Whole-brain proteome of Grb2-floxed control mice (Mus musculus) (rows 1–421 of 3796)

Whole brains were taken from mice carrying loxP-flanked Grb2 alleles but no Cre recombinase, so GRB2 is expressed normally. These animals served as controls for mice in which Cx3cr1-Cre deletes Grb2 from microglia and other macrophage-lineage cells. GRB2 is an adaptor protein that relays signals from receptor tyrosine kinases such as CSF1R, the receptor microglia depend on to develop and survive.

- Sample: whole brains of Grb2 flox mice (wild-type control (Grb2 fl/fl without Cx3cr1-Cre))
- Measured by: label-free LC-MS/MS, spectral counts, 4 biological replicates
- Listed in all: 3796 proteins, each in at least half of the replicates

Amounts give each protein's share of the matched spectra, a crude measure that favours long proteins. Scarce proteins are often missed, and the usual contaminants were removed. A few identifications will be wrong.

| gene name | description | amount (%) |
| --- | --- | --- |
| Tuba1a | Tubulin alpha-1A chain | 1.6 |
| Tubb4b | Tubulin beta-4B chain | 1.5 |
| Atp1a3 | Sodium/potassium-transporting ATPase subunit alpha-3 | 0.77 |
| Dync1h1 | Cytoplasmic dynein 1 heavy chain 1 | 0.73 |
| Actb | Actin, cytoplasmic 1 | 0.72 |
| Ckb | Creatine kinase B-type | 0.63 |
| Sptan1 | Spectrin alpha chain, non-erythrocytic 1 | 0.62 |
| Gapdh | Glyceraldehyde-3-phosphate dehydrogenase | 0.61 |
| Dpysl2 | Dihydropyrimidinase-related protein 2 | 0.58 |
| Atp5f1b | ATP synthase F(1) complex catalytic subunit beta, mitochondrial | 0.57 |
| Map2 | Microtubule-associated protein 2 | 0.55 |
| Sptbn1 | Spectrin beta chain, non-erythrocytic 1 | 0.53 |
| Cltc | Clathrin heavy chain 1 | 0.5 |
| Tubb2a | Tubulin beta-2A chain | 0.5 |
| Hspa8 | Heat shock cognate 71 kDa protein | 0.41 |
| Atp5f1a | ATP synthase F(1) complex subunit alpha, mitochondrial | 0.41 |
| Map1b | Microtubule-associated protein 1B | 0.37 |
| Ywhae | 14-3-3 protein epsilon | 0.37 |
| Hsp90aa1 | Heat shock protein HSP 90-alpha | 0.37 |
| Map1a | Microtubule-associated protein 1A | 0.35 |
| Dnm1 | Dynamin-1 | 0.35 |
| Stxbp1 | Syntaxin-binding protein 1 | 0.33 |
| Aldoa | Fructose-bisphosphate aldolase A | 0.33 |
| Ank2 | Ankyrin-2 | 0.32 |
| Nsf | Vesicle-fusing ATPase | 0.3 |
| Crmp1 | Dihydropyrimidinase-related protein 1 | 0.3 |
| Syn1 | Synapsin-1 | 0.29 |
| Ncam1 | Neural cell adhesion molecule 1 | 0.29 |
| Dpysl3 | Dihydropyrimidinase-related protein 3 | 0.28 |
| Eef1a1 | Elongation factor 1-alpha 1 | 0.26 |
| Atp2b2 | Plasma membrane calcium-transporting ATPase 2 | 0.25 |
| Pkm | Pyruvate kinase PKM | 0.25 |
| Tubb3 | Tubulin beta-3 chain | 0.25 |
| Aco2 | Aconitate hydratase, mitochondrial | 0.25 |
| Slc25a4 | ADP/ATP translocase 1 | 0.24 |
| Uba1 | Ubiquitin-like modifier-activating enzyme 1 | 0.24 |
| Ywhaz | 14-3-3 protein zeta/delta | 0.24 |
| Map6 | Microtubule-associated protein 6 | 0.24 |
| Hk1 | Hexokinase-1 | 0.24 |
| Atp6v1a | V-type proton ATPase catalytic subunit A | 0.23 |
| Fasn | Fatty acid synthase | 0.23 |
| Hspd1 | 60 kDa heat shock protein, mitochondrial | 0.22 |
| Gdi1 | Rab GDP dissociation inhibitor alpha | 0.22 |
| Ap2b1 | AP-2 complex subunit beta | 0.22 |
| Pgk1 | Phosphoglycerate kinase 1 | 0.22 |
| Vcp | Transitional endoplasmic reticulum ATPase | 0.21 |
| Hsp90ab1 | Heat shock protein HSP 90-beta | 0.21 |
| Ppia | Peptidyl-prolyl cis-trans isomerase A | 0.21 |
| Snap25 | Synaptosomal-associated protein 25 | 0.19 |
| Atp2a2 | Sarcoplasmic/endoplasmic reticulum calcium ATPase 2 | 0.19 |
| Gpi | Glucose-6-phosphate isomerase | 0.19 |
| Glud1 | Glutamate dehydrogenase 1, mitochondrial | 0.18 |
| Mdh2 | Malate dehydrogenase, mitochondrial | 0.18 |
| Hspa4 | Heat shock 70 kDa protein 4 | 0.18 |
| Cnp | 2',3'-cyclic-nucleotide 3'-phosphodiesterase | 0.18 |
| Myh10 | Myosin-10 | 0.18 |
| Eef2 | Elongation factor 2 | 0.18 |
| Syt1 | Synaptotagmin-1 | 0.18 |
| Ppp2r1a | Serine/threonine-protein phosphatase 2A 65 kDa regulatory subunit A alpha isoform | 0.17 |
| Gap43 | Neuromodulin | 0.17 |
| Atp6v1b2 | V-type proton ATPase subunit B, brain isoform | 0.17 |
| Ncdn | Neurochondrin | 0.17 |
| Gnao1 | Guanine nucleotide-binding protein G(o) subunit alpha | 0.16 |
| Hspa5 | Endoplasmic reticulum chaperone BiP | 0.16 |
| Rtn4 | Reticulon-4 | 0.16 |
| Oxct1 | Succinyl-CoA:3-ketoacid coenzyme A transferase 1, mitochondrial | 0.16 |
| Cfl1 | Cofilin-1 | 0.16 |
| Dmxl2 | DmX-like protein 2 | 0.16 |
| Hspa9 | Stress-70 protein, mitochondrial | 0.16 |
| Dpysl5 | Dihydropyrimidinase-related protein 5 | 0.16 |
| Ap2a1 | AP-2 complex subunit alpha-1 | 0.15 |
| Cadps | Calcium-dependent secretion activator 1 | 0.15 |
| Atp1a1 | Sodium/potassium-transporting ATPase subunit alpha-1 | 0.15 |
| Aldoc | Fructose-bisphosphate aldolase C | 0.15 |
| Cand1 | Cullin-associated NEDD8-dissociated protein 1 | 0.15 |
| Dnm1l | Dynamin-1-like protein | 0.15 |
| Atp1a2 | Sodium/potassium-transporting ATPase subunit alpha-2 | 0.15 |
| Pygb | Glycogen phosphorylase, brain form | 0.15 |
| Pfkm | ATP-dependent 6-phosphofructokinase, muscle type | 0.15 |
| Mapt | Microtubule-associated protein tau | 0.15 |
| Uchl1 | Ubiquitin carboxyl-terminal hydrolase isozyme L1 | 0.15 |
| Arf1 | ADP-ribosylation factor 1 | 0.15 |
| Camk2a | Calcium/calmodulin-dependent protein kinase type II subunit alpha | 0.15 |
| Syn2 | Synapsin-2 | 0.15 |
| Calm1 | Calmodulin-1 | 0.15 |
| Mdh1 | Malate dehydrogenase, cytoplasmic | 0.15 |
| Abat | 4-aminobutyrate aminotransferase, mitochondrial | 0.15 |
| Lrp1 | Prolow-density lipoprotein receptor-related protein 1 | 0.15 |
| Ogdh | 2-oxoglutarate dehydrogenase complex component E1 | 0.14 |
| Basp1 | Brain acid soluble protein 1 | 0.14 |
| Synj1 | Synaptojanin-1 | 0.14 |
| Tkt | Transketolase | 0.14 |
| Nefm | Neurofilament medium polypeptide | 0.14 |
| Acly | ATP-citrate synthase | 0.14 |
| Ldha | L-lactate dehydrogenase A chain | 0.14 |
| Macf1 | Microtubule-actin cross-linking factor 1, isoforms 1/2/3/4 | 0.14 |
| Cntn1 | Contactin-1 | 0.14 |
| Epb41l3 | Band 4.1-like protein 3 | 0.14 |
| Eno1 | Alpha-enolase | 0.13 |
| Sptbn2 | Spectrin beta chain | 0.13 |
| Vsnl1 | Visinin-like protein 1 | 0.13 |
| Gpd2 | Glycerol-3-phosphate dehydrogenase, mitochondrial | 0.13 |
| Pdia3 | Protein disulfide-isomerase A3 | 0.13 |
| Slc1a2 | Excitatory amino acid transporter 2 | 0.13 |
| Ldhb | L-lactate dehydrogenase B chain | 0.13 |
| Dclk1 | Serine/threonine-protein kinase DCLK1 | 0.13 |
| Cyfip2 | Cytoplasmic FMR1-interacting protein 2 | 0.13 |
| Ppp3ca | Protein phosphatase 3 catalytic subunit alpha | 0.13 |
| Nckap1 | Nck-associated protein 1 | 0.13 |
| Atp2b1 | Plasma membrane calcium-transporting ATPase 1 | 0.13 |
| Got1 | Aspartate aminotransferase, cytoplasmic | 0.12 |
| Rap1gds1 | Rap1 GTPase-GDP dissociation stimulator 1 | 0.12 |
| Opa1 | Dynamin-like GTPase OPA1, mitochondrial | 0.12 |
| Hnrnpk | Heterogeneous nuclear ribonucleoprotein K | 0.12 |
| Cs | Citrate synthase, mitochondrial | 0.12 |
| Hspa12a | Heat shock 70 kDa protein 12A | 0.12 |
| Kif5c | Kinesin heavy chain isoform 5C | 0.12 |
| Usp9x | Ubiquitin carboxyl-terminal hydrolase 9X | 0.12 |
| Stx1b | Syntaxin-1B | 0.12 |
| Alb | Albumin | 0.12 |
| Idh3b | Isocitrate dehydrogenase | 0.12 |
| Stip1 | Stress-induced-phosphoprotein 1 | 0.12 |
| Idh3a | Isocitrate dehydrogenase [NAD] subunit alpha, mitochondrial | 0.12 |
| Got2 | Aspartate aminotransferase, mitochondrial | 0.12 |
| Plcb1 | 1-phosphatidylinositol 4,5-bisphosphate phosphodiesterase beta-1 | 0.12 |
| Cct8 | T-complex protein 1 subunit theta | 0.12 |
| Clasp2 | CLIP-associating protein 2 | 0.12 |
| Npepps | Puromycin-sensitive aminopeptidase | 0.12 |
| Calr | Calreticulin | 0.12 |
| Ywhag | 14-3-3 protein gamma | 0.12 |
| Nbea | Neurobeachin | 0.11 |
| Tuba1b | Tubulin alpha-1B chain | 0.11 |
| Epb41l1 | Band 4.1-like protein 1 | 0.11 |
| Dctn1 | Dynactin subunit 1 | 0.11 |
| Lrpprc | Leucine-rich PPR motif-containing protein, mitochondrial | 0.11 |
| Tln2 | Talin-2 | 0.11 |
| Sh3gl2 | Endophilin-A1 | 0.11 |
| Mbp | Myelin basic protein | 0.11 |
| Pfkp | ATP-dependent 6-phosphofructokinase, platelet type | 0.11 |
| Pgam1 | Phosphoglycerate mutase 1 | 0.11 |
| Anxa6 | Annexin A6 | 0.11 |
| Dpysl4 | Dihydropyrimidinase-related protein 4 | 0.11 |
| Rab3a | Ras-related protein Rab-3A | 0.11 |
| Gdi2 | Rab GDP dissociation inhibitor beta | 0.11 |
| Snap91 | Clathrin coat assembly protein AP180 | 0.11 |
| Eef1g | Elongation factor 1-gamma | 0.11 |
| Tpi1 | Triosephosphate isomerase | 0.11 |
| Ina | Alpha-internexin | 0.11 |
| L1cam | Neural cell adhesion molecule L1 | 0.11 |
| Acat1 | Acetyl-CoA acetyltransferase, mitochondrial | 0.11 |
| Cct2 | T-complex protein 1 subunit beta | 0.11 |
| Rtn3 | Reticulon-3 | 0.11 |
| Rab1a | Ras-related protein Rab-1A | 0.11 |
| Glul | Glutamine synthetase | 0.11 |
| Wdr7 | WD repeat-containing protein 7 | 0.11 |
| Ap2a2 | AP-2 complex subunit alpha-2 | 0.11 |
| Tnr | Tenascin-R | 0.1 |
| Eprs1 | Bifunctional glutamate/proline--tRNA ligase | 0.1 |
| Ap3b2 | AP-3 complex subunit beta-2 | 0.1 |
| Canx | Calnexin | 0.1 |
| Gprin1 | G protein-regulated inducer of neurite outgrowth 1 | 0.1 |
| Hsph1 | Heat shock protein 105 kDa | 0.1 |
| Nefl | Neurofilament light polypeptide | 0.1 |
| Nme1 | Nucleoside diphosphate kinase A | 0.1 |
| Camkv | CaM kinase-like vesicle-associated protein | 0.1 |
| Gpm6a | Neuronal membrane glycoprotein M6-a | 0.1 |
| Hsp90b1 | Endoplasmin | 0.1 |
| Ap2m1 | AP-2 complex subunit mu | 0.1 |
| Usp5 | Ubiquitin carboxyl-terminal hydrolase 5 | 0.1 |
| Atp1b1 | Sodium/potassium-transporting ATPase subunit beta-1 | 0.099 |
| Vdac1 | Non-selective voltage-gated ion channel VDAC1 | 0.099 |
| Map4 | Microtubule-associated protein 4 | 0.098 |
| Prkcg | Protein kinase C gamma type | 0.098 |
| Septin5 | Septin-5 | 0.097 |
| Cct3 | T-complex protein 1 subunit gamma | 0.097 |
| Psmd2 | 26S proteasome non-ATPase regulatory subunit 2 | 0.097 |
| Eif4a2 | Eukaryotic initiation factor 4A-II | 0.096 |
| Sucla2 | Succinate--CoA ligase [ADP-forming] subunit beta, mitochondrial | 0.095 |
| Septin7 | Septin-7 | 0.095 |
| Fscn1 | Fascin | 0.095 |
| Pc | Pyruvate carboxylase, mitochondrial | 0.094 |
| Acot7 | Cytosolic acyl coenzyme A thioester hydrolase | 0.094 |
| Tpp2 | Tripeptidyl-peptidase 2 | 0.093 |
| Gda | Guanine deaminase | 0.093 |
| Slc25a12 | Electrogenic aspartate/glutamate antiporter SLC25A12, mitochondrial | 0.092 |
| Hnrnpa2b1 | Heterogeneous nuclear ribonucleoproteins A2/B1 | 0.092 |
| Pdhb | Pyruvate dehydrogenase E1 component subunit beta, mitochondrial | 0.091 |
| Hspa4l | Heat shock 70 kDa protein 4L | 0.091 |
| Slc12a5 | Solute carrier family 12 member 5 | 0.09 |
| Bdh1 | D-beta-hydroxybutyrate dehydrogenase, mitochondrial | 0.09 |
| Bin1 | Myc box-dependent-interacting protein 1 | 0.09 |
| Sv2a | Synaptic vesicle glycoprotein 2A | 0.09 |
| Huwe1 | E3 ubiquitin-protein ligase HUWE1 | 0.09 |
| Idh1 | Isocitrate dehydrogenase [NADP] cytoplasmic | 0.089 |
| Tcp1 | T-complex protein 1 subunit alpha | 0.089 |
| Slc25a3 | Solute carrier family 25 member 3 | 0.089 |
| Plec | Plectin | 0.088 |
| Atp6v1h | V-type proton ATPase subunit H | 0.088 |
| Cct7 | T-complex protein 1 subunit eta | 0.088 |
| Pdha1 | Pyruvate dehydrogenase E1 component subunit alpha, somatic form, mitochondrial | 0.088 |
| Hadha | Trifunctional enzyme subunit alpha, mitochondrial | 0.088 |
| Gls | Glutaminase kidney isoform, mitochondrial | 0.088 |
| Aldh1l1 | Cytosolic 10-formyltetrahydrofolate dehydrogenase | 0.088 |
| Amph | Amphiphysin | 0.088 |
| Rtn1 | Reticulon-1 | 0.087 |
| Acsl6 | Long-chain-fatty-acid--CoA ligase 6 | 0.087 |
| Tufm | Elongation factor Tu, mitochondrial | 0.087 |
| Crym | Ketimine reductase mu-crystallin | 0.086 |
| Uqcrc2 | Cytochrome b-c1 complex subunit 2, mitochondrial | 0.086 |
| Ckmt1 | Creatine kinase U-type, mitochondrial | 0.086 |
| Ctnna2 | Catenin alpha-2 | 0.086 |
| Hpcal1 | Hippocalcin-like protein 1 | 0.086 |
| Add1 | Alpha-adducin | 0.086 |
| Ywhab | 14-3-3 protein beta/alpha | 0.085 |
| Cct6a | T-complex protein 1 subunit zeta | 0.084 |
| Tubb5 | Tubulin beta-5 chain | 0.084 |
| Immt | MICOS complex subunit Mic60 | 0.084 |
| Mapk1 | Mitogen-activated protein kinase 1 | 0.084 |
| Ppa1 | Inorganic pyrophosphatase | 0.083 |
| Tnc | Tenascin | 0.083 |
| Add2 | Beta-adducin | 0.082 |
| P4hb | Protein disulfide-isomerase | 0.082 |
| Tubb4a | Tubulin beta-4A chain | 0.081 |
| Ap3d1 | AP-3 complex subunit delta-1 | 0.081 |
| Cap1 | Adenylyl cyclase-associated protein 1 | 0.081 |
| Camk2b | Calcium/calmodulin-dependent protein kinase type II subunit beta | 0.081 |
| Pacsin1 | Protein kinase C and casein kinase substrate in neurons protein 1 | 0.081 |
| Prkcb | Protein kinase C beta type | 0.081 |
| Arhgdia | Rho GDP-dissociation inhibitor 1 | 0.081 |
| Prkar2b | cAMP-dependent protein kinase type II-beta regulatory subunit | 0.081 |
| Fh | Fumarate hydratase, mitochondrial | 0.081 |
| Ckap5 | Cytoskeleton-associated protein 5 | 0.081 |
| Ctnnb1 | Catenin beta-1 | 0.081 |
| Napb | Beta-soluble NSF attachment protein | 0.08 |
| Kpnb1 | Importin subunit beta-1 | 0.08 |
| Phyhipl | Phytanoyl-CoA hydroxylase-interacting protein-like | 0.08 |
| Atp6v1e1 | V-type proton ATPase subunit E 1 | 0.08 |
| Cct5 | T-complex protein 1 subunit epsilon | 0.08 |
| Calb2 | Calretinin | 0.079 |
| Acsbg1 | Long-chain-fatty-acid--CoA ligase ACSBG1 | 0.079 |
| Srcin1 | SRC kinase signaling inhibitor 1 | 0.079 |
| Matr3 | Matrin-3 | 0.078 |
| Plp1 | Myelin proteolipid protein | 0.078 |
| Aars1 | Alanine--tRNA ligase, cytoplasmic | 0.078 |
| Snd1 | Staphylococcal nuclease domain-containing protein 1 | 0.077 |
| Rps3 | Small ribosomal subunit protein uS3 | 0.077 |
| Hnrnpu | Heterogeneous nuclear ribonucleoprotein U | 0.077 |
| Sfpq | Splicing factor, proline- and glutamine-rich | 0.077 |
| Pabpc1 | Polyadenylate-binding protein 1 | 0.077 |
| Scrn1 | Secernin-1 | 0.077 |
| Atp5f1c | ATP synthase F(1) complex subunit gamma, mitochondrial | 0.076 |
| Hyou1 | Hypoxia up-regulated protein 1 | 0.076 |
| Pfn1 | Profilin-1 | 0.075 |
| Actr3 | Actin-related protein 3 | 0.075 |
| Ehd3 | EH domain-containing protein 3 | 0.075 |
| Arhgef2 | Rho guanine nucleotide exchange factor 2 | 0.075 |
| Atp6v1c1 | V-type proton ATPase subunit C 1 | 0.074 |
| Vps35 | Vacuolar protein sorting-associated protein 35 | 0.074 |
| Ppfia3 | Liprin-alpha-3 | 0.074 |
| Tpm3-rs7 | Tropomyosin 3, related sequence 7 | 0.074 |
| Cct4 | T-complex protein 1 subunit delta | 0.073 |
| Eif4g1 | Eukaryotic translation initiation factor 4 gamma 1 | 0.073 |
| Aak1 | AP2-associated protein kinase 1 | 0.073 |
| Cse1l | Exportin-2 | 0.072 |
| Septin11 | Septin-11 | 0.072 |
| Tagln3 | Transgelin-3 | 0.072 |
| Copa | Coatomer subunit alpha | 0.072 |
| Rpl4 | Large ribosomal subunit protein uL4 | 0.072 |
| Ddx3x | ATP-dependent RNA helicase DDX3X | 0.072 |
| Prep | Prolyl endopeptidase | 0.072 |
| Ywhah | 14-3-3 protein eta | 0.071 |
| Ddb1 | DNA damage-binding protein 1 | 0.071 |
| Tf | Serotransferrin | 0.071 |
| Slc1a3 | Excitatory amino acid transporter 1 | 0.071 |
| Ndrg2 | Protein NDRG2 | 0.071 |
| Prdx1 | Peroxiredoxin-1 | 0.071 |
| Pgm2l1 | Glucose 1,6-bisphosphate synthase | 0.071 |
| Wdr1 | WD repeat-containing protein 1 | 0.07 |
| Actr2 | Actin-related protein 2 | 0.07 |
| Ncl | Nucleolin | 0.069 |
| Ubr4 | E3 ubiquitin-protein ligase UBR4 | 0.069 |
| Otub1 | Ubiquitin thioesterase OTUB1 | 0.069 |
| Ndufs1 | NADH-ubiquinone oxidoreductase 75 kDa subunit, mitochondrial | 0.069 |
| Slc3a2 | Amino acid transporter heavy chain SLC3A2 | 0.069 |
| Snca | Alpha-synuclein | 0.069 |
| Prkaca | cAMP-dependent protein kinase catalytic subunit alpha | 0.069 |
| Rpl3 | Large ribosomal subunit protein uL3 | 0.069 |
| Clip2 | CAP-Gly domain-containing linker protein 2 | 0.068 |
| Arpc2 | Actin-related protein 2/3 complex subunit 2 | 0.068 |
| Stx1a | Syntaxin-1A | 0.068 |
| Plxna1 | Plexin-A1 | 0.067 |
| Napg | Gamma-soluble NSF attachment protein | 0.067 |
| Sdha | Succinate dehydrogenase [ubiquinone] flavoprotein subunit, mitochondrial | 0.067 |
| Yars1 | Tyrosine--tRNA ligase, cytoplasmic | 0.067 |
| Xpo1 | Exportin-1 | 0.067 |
| Psmc2 | 26S proteasome regulatory subunit 7 | 0.067 |
| Dlat | Dihydrolipoyllysine-residue acetyltransferase component of pyruvate dehydrogenase complex, mitochondrial | 0.067 |
| Map2k1 | Dual specificity mitogen-activated protein kinase kinase 1 | 0.067 |
| Ptprz1 | Receptor-type tyrosine-protein phosphatase zeta | 0.067 |
| Ahcyl1 | S-adenosylhomocysteine hydrolase-like protein 1 | 0.066 |
| Atp5pd | ATP synthase peripheral stalk subunit d, mitochondrial | 0.066 |
| Rps3a | Small ribosomal subunit protein eS1 | 0.066 |
| Rab2a | Ras-related protein Rab-2A | 0.065 |
| Pgm1 | Phosphoglucomutase-1 | 0.065 |
| Letm1 | Mitochondrial proton/calcium exchanger protein | 0.065 |
| Gm6793 | Heterogeneous nuclear ribonucleoprotein A3 | 0.065 |
| Psmc3 | 26S proteasome regulatory subunit 6A | 0.065 |
| Cycs | Cytochrome c, somatic | 0.065 |
| Myh9 | Myosin-9 | 0.065 |
| Prdx2 | Peroxiredoxin-2 | 0.065 |
| Khsrp | Far upstream element-binding protein 2 | 0.064 |
| Cmpk1 | UMP-CMP kinase | 0.064 |
| Hspe1 | 10 kDa heat shock protein, mitochondrial | 0.064 |
| Hnrnpm | Heterogeneous nuclear ribonucleoprotein M | 0.064 |
| Atp6v0a1 | V-type proton ATPase 116 kDa subunit a 1 | 0.064 |
| Marcks | Myristoylated alanine-rich C-kinase substrate | 0.063 |
| Atp2b4 | Plasma membrane calcium-transporting ATPase 4 | 0.063 |
| Dars1 | Aspartate--tRNA ligase, cytoplasmic | 0.063 |
| Rufy3 | Protein RUFY3 | 0.062 |
| Ube2o | (E3-independent) E2 ubiquitin-conjugating enzyme UBE2O | 0.062 |
| Psmd1 | 26S proteasome non-ATPase regulatory subunit 1 | 0.062 |
| Actr1a | Alpha-centractin | 0.062 |
| Prdx5 | Peroxiredoxin-5, mitochondrial | 0.062 |
| Psmd3 | 26S proteasome non-ATPase regulatory subunit 3 | 0.062 |
| Dld | Dihydrolipoyl dehydrogenase, mitochondrial | 0.062 |
| Acta1 | Actin, alpha skeletal muscle | 0.062 |
| Copb1 | Coatomer subunit beta | 0.062 |
| Pi4ka | Phosphatidylinositol 4-kinase alpha | 0.062 |
| Dctn2 | Dynactin subunit 2 | 0.062 |
| Gcn1 | Stalled ribosome sensor GCN1 | 0.062 |
| Atp5pb | ATP synthase peripheral stalk subunit b, mitochondrial | 0.061 |
| Ddx5 | Probable ATP-dependent RNA helicase DDX5 | 0.061 |
| Atl1 | Atlastin-1 | 0.061 |
| Hnrnpl | Heterogeneous nuclear ribonucleoprotein L | 0.061 |
| Ipo5 | Importin-5 | 0.061 |
| Ywhaq | 14-3-3 protein theta | 0.061 |
| Ppp2r5d | Serine/threonine-protein phosphatase 2A 56 kDa regulatory subunit | 0.061 |
| Syp | Synaptophysin | 0.06 |
| Gstm1 | Glutathione S-transferase Mu 1 | 0.06 |
| Palm | Paralemmin-1 | 0.06 |
| Caskin1 | Caskin-1 | 0.06 |
| Dstn | Destrin | 0.06 |
| Pebp1 | Phosphatidylethanolamine-binding protein 1 | 0.06 |
| Cyrib | CYFIP-related Rac1 interactor B | 0.06 |
| Rrbp1 | Ribosome-binding protein 1 | 0.059 |
| Ddx1 | ATP-dependent RNA helicase DDX1 | 0.059 |
| Sars1 | Serine--tRNA ligase, cytoplasmic | 0.059 |
| Madd | MAP kinase-activating death domain protein | 0.059 |
| Dync1li1 | Cytoplasmic dynein 1 light intermediate chain 1 | 0.059 |
| Nrcam | Neuronal cell adhesion molecule | 0.058 |
| Eno2 | Gamma-enolase | 0.058 |
| Rpn1 | Dolichyl-diphosphooligosaccharide--protein glycosyltransferase subunit 1 | 0.058 |
| Pafah1b1 | Platelet-activating factor acetylhydrolase IB subunit beta | 0.058 |
| Lasp1 | LIM and SH3 domain protein 1 | 0.058 |
| Prdx6 | Peroxiredoxin-6 | 0.058 |
| Dbn1 | Drebrin | 0.058 |
| Mpp2 | MAGUK p55 subfamily member 2 | 0.057 |
| Rab7a | Ras-related protein Rab-7a | 0.057 |
| Sgip1 | SH3-containing GRB2-like protein 3-interacting protein 1 | 0.057 |
| Nme2 | Nucleoside diphosphate kinase B | 0.057 |
| Rack1 | Small ribosomal subunit protein RACK1 | 0.057 |
| Trio | Triple functional domain protein | 0.057 |
| Pclo | Protein piccolo | 0.057 |
| Bcas1 | Breast carcinoma-amplified sequence 1 homolog | 0.056 |
| Lars1 | Leucine--tRNA ligase, cytoplasmic | 0.056 |
| Epb41l2 | Band 4.1-like protein 2 | 0.055 |
| Gstp1 | Glutathione S-transferase P 1 | 0.055 |
| Anxa5 | Annexin A5 | 0.055 |
| Rpsa | Small ribosomal subunit protein uS2 | 0.055 |
| Rock2 | Rho-associated protein kinase 2 | 0.055 |
| Thop1 | Thimet oligopeptidase | 0.055 |
| Slc25a5 | ADP/ATP translocase 2 | 0.055 |
| Ryr2 | Ryanodine receptor 2 | 0.055 |
| Ctnnd2 | Catenin delta-2 | 0.055 |
| Mapre3 | Microtubule-associated protein RP/EB family member 3 | 0.055 |
| Cttn | Src substrate cortactin | 0.055 |
| Gnb1 | Guanine nucleotide-binding protein G(I)/G(S)/G(T) subunit beta-1 | 0.055 |
| Eif3a | Eukaryotic translation initiation factor 3 subunit A | 0.055 |
| Rph3a | Rabphilin-3A | 0.054 |
| Rpl7 | Large ribosomal subunit protein uL30 | 0.054 |
| Vapa | Vesicle-associated membrane protein-associated protein A | 0.054 |
| Ppp3cb | Serine/threonine-protein phosphatase 2B catalytic subunit beta isoform | 0.054 |
| Aco1 | Cytoplasmic aconitate hydratase | 0.054 |
| Psma1 | Proteasome subunit alpha type-1 | 0.054 |
| Nptn | Neuroplastin | 0.054 |
| Lap3 | Cytosol aminopeptidase | 0.054 |
| Psd3 | PH and SEC7 domain-containing protein 3 | 0.054 |
| Csde1 | Cold shock domain-containing protein E1 | 0.054 |
| Ap1b1 | AP-1 complex subunit beta-1 | 0.054 |
| Aldh2 | Aldehyde dehydrogenase, mitochondrial | 0.054 |
| Septin3 | Neuronal-specific septin-3 | 0.054 |
| Cbr1 | Carbonyl reductase [NADPH] 1 | 0.054 |
| Ogdhl | 2-oxoglutarate dehydrogenase-like, mitochondrial | 0.053 |
| Psmd6 | 26S proteasome non-ATPase regulatory subunit 6 | 0.053 |
| Gnaq | Guanine nucleotide-binding protein G(q) subunit alpha | 0.053 |
| Rps27a | Ubiquitin-ribosomal protein eS31 fusion protein | 0.053 |
| Rps4x | Small ribosomal subunit protein eS4 | 0.053 |
| Ddah1 | N(G),N(G)-dimethylarginine dimethylaminohydrolase 1 | 0.053 |
| Kif1a | Kinesin-like protein KIF1A | 0.053 |
| Aldh6a1 | Methylmalonate-semialdehyde/malonate-semialdehyde dehydrogenase [acylating], mitochondrial | 0.052 |
| Ppp1r7 | Protein phosphatase 1 regulatory subunit 7 | 0.052 |
| Suclg1 | Succinate--CoA ligase [ADP/GDP-forming] subunit alpha, mitochondrial | 0.052 |
| Psmc4 | 26S proteasome regulatory subunit 6B | 0.052 |
| Ddx39b | Spliceosome RNA helicase Ddx39b | 0.052 |
| Dbnl | Drebrin-like protein | 0.052 |
| Atp5po | ATP synthase peripheral stalk subunit OSCP, mitochondrial | 0.052 |
| Rab11b | Ras-related protein Rab-11B | 0.052 |
| Arpc1a | Actin-related protein 2/3 complex subunit 1A | 0.052 |
| Alcam | CD166 antigen | 0.052 |
| Pitpna | Phosphatidylinositol transfer protein alpha isoform | 0.052 |
| Vat1l | Synaptic vesicle membrane protein VAT-1 homolog-like | 0.052 |
| Pdia4 | Protein disulfide-isomerase A4 | 0.052 |
| Psmc1 | 26S proteasome regulatory subunit 4 | 0.052 |
| Oxr1 | Oxidation resistance protein 1 | 0.051 |
| Snap47 | Synaptosomal-associated protein 47 | 0.051 |
| Prkce | Protein kinase C epsilon type | 0.051 |
| Uqcrc1 | Cytochrome b-c1 complex subunit 1, mitochondrial | 0.051 |
| Rasal1 | RasGAP-activating-like protein 1 | 0.051 |
| Pak1 | Serine/threonine-protein kinase PAK 1 | 0.051 |
| Ipo7 | Importin-7 | 0.051 |
| Sec31a | Protein transport protein Sec31A | 0.051 |

Tubulins, the neuronal sodium pump subunit Atp1a3, spectrins, Map2 and synaptic vesicle proteins such as synapsin-1 and dynamin-1 rank among the most abundant proteins, as expected for neuron-rich tissue. The collapsin response mediator proteins Dpysl2, Dpysl3 and Crmp1, along with Map1b, are prominent; these are typical of the developing brain. Values are each protein's share of all spectral counts, not absolute amounts.